KDM5A (Lysine-specific demethylase 5A), Homo sapiens

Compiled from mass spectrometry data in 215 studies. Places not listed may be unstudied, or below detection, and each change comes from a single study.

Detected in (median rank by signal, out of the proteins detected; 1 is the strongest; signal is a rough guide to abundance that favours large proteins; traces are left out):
• kidney organoids  no. 400 of 4200 (1 study)
• D283 Med cells  no. 880 of 9600 (1 study)
• OCI-Ly1 cells  no. 1400 of 7900 (1 study)
• NCI-H929 cells  no. 1400 of 8500 (1 study)
• placental villi  no. 980 of 3200 (1 study)
• fibroblasts (Homo sapiens with Human betaherpesvirus 5)  no. 1500 of 6900 (1 study)
• placental villi (Homo sapiens with Zika virus)  no. 1100 of 3200 (1 study)
• JJN-3 cells  no. 1700 of 8400 (1 study)
• SEM cells  no. 1800 of 8100 (1 study)
• RC-K8 cells  no. 1900 of 7800 (1 study)
• hCMEC/D3 cells  no. 1300 of 3200 (1 study)
• LM2 cells  no. 2200 of 7400 (1 study)
• KBM-7 cells  no. 2300 of 7500 (1 study)
• TIG-3 cells  no. 2700 of 6700 (1 study)
• iPSC-derived astrocytes  no. 2700 of 6800 (2 studies, 2500 to 2900)
• NALM-6 cells  no. 2900 of 8100 (1 study)
• iPSC-derived neural cells  no. 3000 of 8300 (1 study)
• dermal microvascular endothelial cells  no. 2700 of 6700 (2 studies, 1100 to 4400)
• KYSE-270 cells  no. 3100 of 8300 (1 study)
• Flp-In T-REx 293 cells  no. 3100 of 8300 (1 study)
• bone marrow plasma cells  no. 2700 of 5900 (1 study)
• T-ALL cells  no. 3100 of 7500 (1 study)
• UM-UC-3 cells  no. 2600 of 5200 (1 study)
• OPM-2 cells  no. 3200 of 8100 (1 study)
• cervical squamous cell carcinoma cells  no. 2900 of 6300 (1 study)
• HLE-B3 cells  no. 2500 of 4600 (1 study)
• K562 cells  no. 3400 of 8100 (3 studies, 3300 to 3800)
• THP-1 macrophages  no. 3200 of 7100 (1 study)
• LNCaP AI cells  no. 3100 of 6700 (1 study)
• HFFF-TERT fibroblasts (Homo sapiens with Human betaherpesvirus 5)  no. 3200 of 7000 (2 studies, 2900 to 3500)
• THP-1 macrophages (Homo sapiens with Vaccinia virus)  no. 3300 of 7200 (1 study)
• iPSC-derived neuronal cells  no. 3400 of 7600 (1 study)
• Jurkat cells  no. 3400 of 7700 (3 studies, 1900 to 5600)
• T-REx-293 cells  no. 3300 of 7100 (2 studies, 2000 to 4600)
• LP-1 cells  no. 3600 of 8100 (1 study)
• SUM159PT cells  no. 3200 of 6400 (1 study)
• fibroblasts  no. 3400 of 7200 (2 studies, 2600 to 4200)
• KM12 cells  no. 3300 of 6700 (1 study)
• urothelial cells (Homo sapiens with BK polyomavirus)  no. 3500 of 7500 (1 study)
• prostate cancer cells  no. 4000 of 9600 (1 study)
• urothelial cells  no. 3500 of 7500 (1 study)
• 1321N1 cells  no. 4200 of 11000 (1 study)
• CD4+ T cells  no. 3600 of 7700 (2 studies, 3000 to 4300)
• NCI-H660 cells  no. 4000 of 9500 (1 study)
• Merkel cell carcinoma xenograft tumor (Homo sapiens with Mus musculus)  no. 4300 of 11000 (1 study)
• SU.86.86 cells  no. 3700 of 7900 (1 study)
• OECM-1 cells  no. 3500 of 6700 (1 study)
• U937 cells  no. 3700 of 7300 (1 study)
• renal proximal tubular epithelial cells  no. 3700 of 7500 (1 study)
• MD55A3 cells  no. 3800 of 7700 (1 study)
• H441 cells  no. 3800 of 7700 (2 studies, 3400 to 4200)
• HaCaT cells (Homo sapiens with Human alphaherpesvirus 1)  no. 3600 of 6600 (1 study)
• renal proximal tubular epithelial cells (Homo sapiens with BK polyomavirus)  no. 3800 of 7500 (1 study)
• U2OS cells  no. 3800 of 7000 (6 studies, 1200 to 5900)
• A375 cells  no. 3700 of 6800 (3 studies, 3500 to 5100)
• H1299 cells  no. 3900 of 7500 (2 studies, 3000 to 4800)
• A549 cells (Homo sapiens with Influenza A virus)  no. 4200 of 8600 (1 study)
• SW480 cells  no. 4100 of 7900 (3 studies, 1700 to 5500)
• iPSC-derived cardiomyocytes  no. 4800 of 11000 (1 study)
• HEK293 cells  no. 4200 of 8100 (9 studies, middle half 4100 to 4400)
• N/TERT-1 keratinocytes  no. 3900 of 6900 (1 study)
• medulloblastoma  no. 4200 of 8200 (1 study)
• CD34+ hematopoietic stem/progenitor cells  no. 3900 of 7000 (1 study)
• medulloblastoma tumor  no. 4300 of 8300 (1 study)
• A549 cells (Homo sapiens with Influenza B virus)  no. 3400 of 5300 (1 study)
• embryonic stem cells  no. 4300 of 8300 (2 studies, 3900 to 4700)
• TEX cells  no. 3900 of 6800 (1 study)
• COR-L24 cells  no. 4400 of 8500 (1 study)
• SH-SY5Y cells  no. 4600 of 9000 (6 studies, 2200 to 5200)
• cultured breast cell line  no. 4000 of 6900 (1 study)
• HFFF-TERT fibroblasts  no. 4000 of 6900 (2 studies, 3800 to 4300)
• LS1034 cells  no. 4300 of 7900 (1 study)
• induced neurons  no. 4300 of 7800 (2 studies, 3100 to 5600)
• MCF7 cells  no. 4100 of 7200 (9 studies, middle half 3200 to 4500)
• HUVEC-CS cells  no. 3800 of 5900 (1 study)
• SW620 cells  no. 4300 of 7900 (1 study)
• AML cells  no. 3700 of 5800 (2 studies, 3700 to 3800)
• THP-1 cells  no. 3900 of 6400 (1 study)
• HFFF-TERT fibroblasts (Homo sapiens with Vaccinia virus)  no. 4100 of 6900 (2 studies, 3800 to 4400)
• HFFF-TERT fibroblasts (Homo sapiens with human cytomegalovirus)  no. 3700 of 5800 (1 study)
• OVCAR-3 cells  no. 4600 of 8700 (2 studies, 3600 to 5600)
• Huh7 cells  no. 4500 of 8200 (5 studies, 3700 to 5700)
• low-grade serous ovarian carcinoma cell lines  no. 3700 of 5500 (1 study)
• GAMG cells  no. 4000 of 6600 (1 study)
• proximal tubular epithelial cells  no. 4000 of 6400 (1 study)
• 293T cells  no. 4300 of 7600 (1 study)
• SNU-423 cells  no. 4100 of 6600 (1 study)
• MDA-MB-468 cells  no. 4700 of 8800 (2 studies, 4300 to 5100)
• MIA PaCa-2 cells  no. 4400 of 7800 (2 studies, 4000 to 4800)
• 293T cells (Homo sapiens with Severe acute respiratory syndrome coronavirus 2)  no. 4400 of 7600 (1 study)
• HEK293T cells  no. 4300 of 7300 (9 studies, middle half 4100 to 4700)
• embryoid bodies  no. 4300 of 7200 (1 study)
• Huh7 cells (Homo sapiens with Severe acute respiratory syndrome coronavirus 2)  no. 4400 of 7600 (1 study)
• iPSC-derived retinal pigment epithelium  no. 4400 of 7600 (1 study)
• HT-1080 cells  no. 4700 of 8500 (2 studies, 4100 to 5300)
• LPS141 cells  no. 4200 of 6600 (1 study)
• LNCaP cells  no. 4500 of 7600 (2 studies, 3700 to 5300)
• SK-MEL-28 cells  no. 5400 of 11000 (1 study)
• BT-549 cells  no. 4500 of 7500 (1 study)
• VL-17A cells  no. 4100 of 6100 (1 study)
• lentoid bodies  no. 4900 of 8700 (1 study)
• induced pluripotent stem cells  no. 4700 of 7900 (6 studies, 4200 to 5500)
• HMy2.C1R cells  no. 4600 of 7700 (1 study)
• LS180 cells  no. 5500 of 11000 (1 study)
• BT-20 cells  no. 4800 of 8100 (1 study)
• SK-N-BE(2) cells  no. 4100 of 6000 (1 study)
• HCT116 cells  no. 5000 of 9000 (3 studies, 4500 to 5900)
• PSN1 cells  no. 5100 of 8900 (1 study)
• OV231 cells  no. 4600 of 7200 (1 study)
• foreskin fibroblasts  no. 5100 of 9000 (1 study)
• MOLT-4 cells  no. 4200 of 6100 (1 study)
• Calu-3 cells  no. 4700 of 7400 (2 studies, 4500 to 4800)
• PANC-1 cells  no. 4800 of 7800 (1 study)
• RKO cells  no. 4500 of 7000 (1 study)
• HAP1 cells  no. 4600 of 7200 (4 studies, 3700 to 4800)
• Ishikawa cells  no. 4500 of 6800 (1 study)
• tumor  no. 4300 of 6200 (1 study)
• Mast97 cells  no. 5200 of 8700 (1 study)
• KCNR cells  no. 5200 of 8700 (1 study)
• mesenchymal stem cells  no. 4700 of 7200 (2 studies, 4400 to 5100)
• K029A cells  no. 4500 of 6600 (1 study)
• Hep3B2.1-7 cells  no. 4600 of 6600 (1 study)
• SK-MEL-2 cells  no. 4600 of 6600 (1 study)
• Caco-2 cells  no. 4900 of 7400 (1 study)
• Calu-3 cells (Homo sapiens with Severe acute respiratory syndrome coronavirus 2)  no. 4900 of 7500 (2 studies, 4900 to 5000)
• HaCaT cells  no. 5200 of 8400 (3 studies, 3400 to 6000)
• HepG2 cells  no. 5200 of 8200 (5 studies, 2300 to 6300)
• MAST109 cells  no. 5400 of 8700 (1 study)
• Caco-2 cells (Homo sapiens with Severe acute respiratory syndrome coronavirus 2)  no. 4900 of 7400 (1 study)
• 22Rv1 cells  no. 5000 of 7300 (1 study)
• WM239A cells  no. 4900 of 7100 (1 study)
• MDA-MB-231 cells  no. 5600 of 9300 (5 studies, 3900 to 6600)
• iPSC-derived macrophages  no. 5600 of 9100 (1 study)
• HT-29 cells  no. 5300 of 8300 (2 studies, 4300 to 6300)
• neural stem cells  no. 5500 of 8400 (2 studies, 4100 to 6900)
• lung  no. 6000 of 9800 (2 studies)
• cultured cancer cells  no. 5500 of 8300 (1 study)
• HMC3 cells  no. 5500 of 8100 (2 studies, 5400 to 5600)
• Flp-In 293 cells  no. 5300 of 7700 (1 study)
• kidney tubular epithelial cells  no. 5900 of 9200 (1 study)
• SW1463 cells  no. 5700 of 8600 (1 study)
• lymphoma cell lines  no. 5900 of 9100 (1 study)
• colorectal tumor  no. 6300 of 10000 (1 study)
• A549 cells  no. 5900 of 8700 (4 studies, 4400 to 6300)
• DLD-1 cells  no. 6100 of 8900 (3 studies, 4500 to 6200)

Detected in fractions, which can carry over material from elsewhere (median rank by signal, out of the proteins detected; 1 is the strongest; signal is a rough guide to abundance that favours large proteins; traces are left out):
• RPE1 cells, chromatin  no. 450 of 4600 (1 study)
• Huh7 cells, nucleus  no. 550 of 4200 (1 study)
• HEK293 cells, chromatin  no. 640 of 4500 (1 study)
• glioblastoma cells, mitochondria-associated membranes  no. 920 of 7500 (1 study)

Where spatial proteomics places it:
• chromatin  U2OS cells

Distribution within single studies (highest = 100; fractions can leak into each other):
• KYSE-270 cells 100, SU.86.86 cells 67, COR-L24 cells 48, TT cells 16
• fractions of neural stem cells: nucleus 100, whole 22, cytosol 15

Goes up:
• human BT474 breast cancer cells | 20 µM E2 vs untreated | 2.5× (n=4)
• embryoid bodies differentiated from human hi12 iPSCs vs human hi12 induced pluripotent stem cells | embryoid bodies vs iPSCs | 1.7× (n=3)
• embryoid bodies differentiated from human H9 embryonic stem cells vs human H9 embryonic stem cells | embryoid body differentiation vs undifferentiated stem cells | 1.5× (n=3)
• human HCCLM3 hepatocellular carcinoma cells | TGFB1 (10 ng/mL, 48 h) vs untreated | 1.9× (n=3)
• human HCT116 cells with auxin-inducible degron-tagged UPF1 | auxin-induced UPF1 depletion (6 h) vs DMSO | 1.6× (n=4)
• human HCT116 cells with auxin-inducible degron-tagged UPF1 | auxin-induced UPF1 depletion (12 h) vs DMSO | 2× (n=3)
• human HCT116 cells with auxin-inducible degron-tagged UPF1 | auxin-induced UPF1 depletion (15 h) vs DMSO | 1.9× (n=5)
• human HCT116 cells with auxin-inducible degron-tagged UPF1 | auxin-induced UPF1 depletion (18 h) vs DMSO | 2× (n=5)
• human HCT116 cells with auxin-inducible degron-tagged UPF1 | auxin-induced UPF1 depletion (24 h) vs DMSO | 2× (n=4)
• crude chromatin fraction of human HEK293 cells | heat shock vs control | 1.8× (n=3)
• crude chromatin fraction of human HEK293 cells | heat shock followed by recovery vs control | 1.6× (n=3)
• human HEK293T cells | MLN4924 (2 µM, 24 h) vs DMSO | 1.7× (n=3)
• human HEK293T cells | chronic heat stress 39 °C for 1 day vs 37 °C, wild type | 2.3× (n=3)
• human HEK293T cells | chronic heat stress 39 °C for 4 days vs 37 °C, wild type | 1.6× (n=3)
• human HFFF-TERT fibroblasts | MG132 (from 2 h after infection) vs no MG132, in vaccinia virus infection at 12 h | 1.6× (n=3)
• human induced pluripotent stem cells 201B7 vs human dermal fibroblasts HDF1388 in culture | iPSC 201B7 vs parental dermal fibroblasts | 1.5× (n=3)
• human KOLF2.1J iPSCs differentiated into neurons in culture | day 3 of neuronal differentiation vs undifferentiated iPSCs | 2× (n=5)
• human KOLF2.1J iPSCs differentiated into neurons in culture | day 7 of neuronal differentiation vs undifferentiated iPSCs | 2.2× (n=5)
• human KOLF2.1J iPSCs differentiated into neurons in culture | day 10 of neuronal differentiation vs undifferentiated iPSCs | 1.6× (n=5)
• human KOLF2.1J iPSCs differentiated into neurons in culture | day 14 of neuronal differentiation vs undifferentiated iPSCs | 2.6× (n=5); this study has 2 more such comparisons
• human Ff-I01 iPSCs differentiated into hepatocyte-like cells in 2D culture | day 4 of differentiation vs day 0 iPSCs | 1.6× (n=2)
• human Ff-I01 iPSCs differentiated into hepatocyte-like cells in 2D culture | day 7 of differentiation vs day 0 iPSCs | 2.6× (n=3)
• human Ff-I01 iPSCs differentiated into hepatocyte-like cells in 2D culture | day 9 of differentiation vs day 0 iPSCs | 1.9× (n=3)
• human Ff-I01 iPSCs differentiated into hepatocyte-like cells in 2D culture | day 11 of differentiation vs day 0 iPSCs | 1.9× (n=3)
• early-stage non-small cell lung cancer tumours | large cell neuroendocrine carcinoma vs adenocarcinoma | 1.3× (n=10)

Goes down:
• primary B cells isolated from human peripheral blood and cultured | EBV infection (4 days) vs uninfected | 1.5× (n=3)
• primary B cells isolated from human peripheral blood and cultured | EBV infection (7 days) vs uninfected | 1.6× (n=3)
• primary B cells isolated from human peripheral blood and cultured | EBV infection (14 days) vs uninfected | 1.6× (n=3)
• primary B cells isolated from human peripheral blood and cultured | EBV infection (28 days) vs uninfected | 1.6× (n=3)
• human Calu-3 cells | SARS-CoV-2 infection (24 h) vs mock | 1.3× (n=3)
• primary chronic lymphocytic leukemia B cells from peripheral blood of patients, cultured ex vivo | 96 h after BCR stimulation vs before stimulation | 2.5× (n=6)
• differentiated epithelial cells of human colon organoids grown in vitro vs stem cells of human colon organoids grown in vitro | differentiated cells vs stem cells | 2.4× (n=3)
• proliferative early-passage human IMR90 lung fibroblasts | Inflachromene (5 days) vs untreated | 1.7× (n=3)
• human iPSC-derived endothelial cells vs human induced pluripotent stem cells | iPSC-derived endothelial cells (day 21) vs undifferentiated iPSCs | 3× (n=3)
• human MDA-MB-231 breast cancer cells | palbociclib (7 days) vs DMSO, in serum-containing medium | 1.5× (n=2)
• human MDA-MB-231 breast cancer cells | palbociclib (7 days) vs DMSO, serum-free medium for the last 24 h | 1.4× (n=3)
• human ReNcell neural stem cells differentiated into neurons | day 18 vs day 0 of neuronal induction, 2D culture | 1.5× (n=2)
• in vitro differentiated human SGBS adipocytes | rosiglitazone vs DMSO (8 days) | 2.2× (n=3)
• human SK-N-BE2 neuroblastoma cells expressing Cas9 | MPP8 knockout vs non-targeting control | quantified only in NTC control (n=3)

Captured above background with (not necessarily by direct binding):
• chromatin immunoprecipitates from doxycycline-induced human H9-TCF7L1 embryonic stem cells | anti-FLAG (FLAG-TCF7L1) pull-down vs IgG control | 14× (n=3)
• anti-IGF2BP3 or control IgG immunoprecipitates from human HCT116 cells | anti-IGF2BP3 pull-down vs control IgG, DMSO vehicle | quantified only in IGF2BP3 DMSO (n=3)
• anti-IGF2BP3 or control IgG immunoprecipitates from human HCT116 cells | anti-IGF2BP3 pull-down vs control IgG, tunicamycin | quantified only in IGF2BP3 tunicamycin (n=3)
• anti-IGF2BP3 or control IgG immunoprecipitates from human HCT116 cells | anti-IGF2BP3 pull-down with RNase wash vs control IgG, DMSO vehicle | quantified only in IGF2BP3 DMSO RNase (n=3)
• streptavidin pull-downs of biotinylated proteins from human HEK293 Flp-In T-REx cells expressing FLAG-TurboID constructs | full-length RNPS1-TurboID vs NLS-TurboID control | quantified only in RNPS1 full-length (n=4)
• anti-FLAG pull-downs from human Flp-In T-REx HEK-293 cells expressing BirA-FLAG-GATAD1 | wild-type GATAD1 pull-down vs non-induced control | quantified only in GATAD1 WT (n=3)
• anti-FLAG pull-downs from human Flp-In T-REx HEK-293 cells expressing BirA-FLAG-GATAD1 | GATAD1 S102A pull-down vs non-induced control | quantified only in GATAD1 S102A (n=3)
• streptavidin pull-downs from human HEK293T cells transiently expressing BirA* fusion proteins | BirA*-LSD1 pull-down vs BirA*-NLS | quantified only in LSD1 bait (n=3)
• streptavidin pull-downs from human HEK293T cells transiently expressing BirA* fusion proteins | HDAC1-BirA* pull-down vs BirA*-NLS | quantified only in HDAC1 bait (n=3)
• anti-GFP chromatin pull-downs from human HEK293T cells with doxycycline-induced GFP-tagged protein | ZBTB11-GFP pull-down vs GFP alone | quantified only in ZBTB11-GFP (n=2)
• streptavidin pull-downs of APEX2-biotinylated proteins from human HEK293T cells | lysosomal APEX2 (LAMP1) vs cytosolic APEX2 (NES) | 2.6× (n=3)
• RIME pull-downs from human MCF7 cells | anti-ER pull-down vs rabbit IgG, both DMSO-treated | quantified only in ER DMSO (n=4)
• RIME pull-downs from human MCF7 cells | anti-ER pull-down vs rabbit IgG, both Nutlin-treated | quantified only in ER Nutlin (n=4)
• co-immunoprecipitations from nuclear fractions of human NCI-H660 cells | anti-BAF155 pull-down vs rabbit IgG control | quantified only in BAF155 H660 (n=3)
• human NCI-H69 small cell lung cancer cells | EZH2 ProtA-TurboID vs IgG control, after DMSO | 2.2× (n=3)
• streptavidin pull-downs from human U2OS Flp-In T-REx cells expressing TurboID fusions, induced with tetracycline for 24 h | TurboID-Δ133p53β pull-down vs TurboID alone | 2.2× (n=3)
• streptavidin pull-downs after antibody-targeted ProtA-Turbo biotinylation in human U937 cells | H3K9me3-targeted ProtA-Turbo vs IgG-targeted control | 3× (n=3)
• RIME chromatin pull-downs from human VCaP cells | SUMO2/3 pull-down vs IgG control pull-down, vehicle-treated | quantified only in SUMO DMSO vehicle (n=3)

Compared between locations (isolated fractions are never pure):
• Homo sapiens CD4+ T cells | nucleus vs cytosol, resting cells | 6.8× higher (n=3)
• Homo sapiens foreskin fibroblasts | nuclear vs cytoplasmic fraction, mock-infected | quantified only in Nucleus mock (n=3)
• Homo sapiens HEK293F cells | nuclear fraction vs cytoplasmic fraction | 9.4× higher (n=4)
• Homo sapiens iPSC-derived cortical neurons | neurites vs somata, wild-type ZNF804A | 3.4× lower (n=5)
• human neural stem cells | nucleus vs whole cell input | 4× higher (n=4)
• human neural stem cells | nucleus vs cytosol | 6.8× higher (n=4)

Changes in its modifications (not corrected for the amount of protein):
• S1111 phosphorylation (P29375): human MIA PaCa-2 pancreatic cancer cells | MRTX1257 (24 h) vs DMSO | 1.5× lower (n=4)
• S1327 phosphorylation (P29375): human pancreatic ductal adenocarcinoma cells | copanlisib (24 h) vs vehicle control (24 h) | 1.8× higher (n=3)
• S1327 phosphorylation (P29375): human pancreatic ductal adenocarcinoma cells | copanlisib plus subasumstat (24 h) vs vehicle control (24 h) | 1.8× higher (n=3)
• S1330 phosphorylation (P29375): human pancreatic ductal adenocarcinoma cells | copanlisib plus subasumstat (24 h) vs vehicle control (24 h) | 1.6× higher (n=3)
• S1330 phosphorylation (P29375): human skin-derived mast cells cultured from skin | SCF (30 min) vs untreated | 8.8× lower (n=3)
• S1330 phosphorylation (P29375): human skin-derived mast cells cultured from foreskin tissue | SCF (30 min) vs untreated | 8.8× lower (n=3)
• S1330 and/or S1331 phosphorylation (P29375): human OVCAR5 ovarian cancer cells | cisplatin for 24 h vs untreated, V5-CT45 cells | quantified only in CT45 cisplatin 24h (n=4)
• S1331 phosphorylation (P29375): human RPE1 epithelial cells | DYRK1B-SFB overexpression (doxycycline, 36 h) vs DYRK1B control line | 1.4× lower (n=2)
• S1331 phosphorylation (P29375): human RPE-1 retinal pigment epithelial cells | DYRK1A(WT)-SFB overexpression vs parental | 1.3× lower (n=4)
• S1423 phosphorylation (P29375): human BL-2 Burkitt lymphoma cells | 30 min anti-IgM stimulation vs unstimulated, both with DMSO solvent | 1.4× higher (n=2)
• S1666 phosphorylation (P29375): human pluripotent stem cells differentiating into cerebral organoids | 8 days vs 0 min of differentiation | 1.3× higher (n=4)
• S204 phosphorylation (P29375): human retinal pigment epithelial cells | okadaic acid vs untreated | 1.4× lower (n=3)
• S204 phosphorylation (P29375): human RPE-1 retinal pigment epithelial cells | kinase-dead DYRK1A(K188R)-SFB vs wild-type DYRK1A-SFB overexpression | 1.3× higher (n=4)
• S204 phosphorylation (P29375): human SW-480 colorectal adenocarcinoma cells | LB-100 (4 µM, 12 h) vs untreated | 1.6× lower (n=4)
• S204 phosphorylation (P29375): human U251 glioblastoma cells | 10 µM ALGERNON (72 h) vs untreated | 1.7× higher (n=4)
• S225 phosphorylation (P29375): human A549 cells | HBSS starvation (1 h) vs fed DMEM | 9.5× lower (n=6)
• S225 phosphorylation (P29375): human BL-2 Burkitt lymphoma cells | rapamycin vs DMSO, both with anti-IgM | 4.7× lower (n=2)
• S225 phosphorylation (P29375): human PANC-1 pancreatic carcinoma cells | vvDD-IL2 vaccinia virus infection vs mock | 1.4× higher (n=4)
• S225 phosphorylation (P29375): human pluripotent stem cells differentiating into cerebral organoids | 1 day vs 0 min of differentiation | 1.5× higher (n=4)
• S225 phosphorylation (P29375): human pluripotent stem cells differentiating into cerebral organoids | 8 days vs 0 min of differentiation | 1.3× higher (n=4)
• T1343 and/or S1345 phosphorylation (P29375): human SW-480 colorectal adenocarcinoma cells | LB-100 (4 µM, 12 h) vs untreated | 1.7× lower (n=4)
• T1415 phosphorylation (P29375): human NCI-H358 lung cancer cells | MRTX1257 (24 h) vs DMSO | 2× lower (n=4)
• T1415 phosphorylation (P29375): human PANC-1 pancreatic carcinoma cells | vvDD-IL2 vaccinia virus infection vs mock | 1.6× lower (n=4)
• T203 phosphorylation (P29375): human retinal pigment epithelial cells | okadaic acid vs untreated | 1.5× lower (n=3)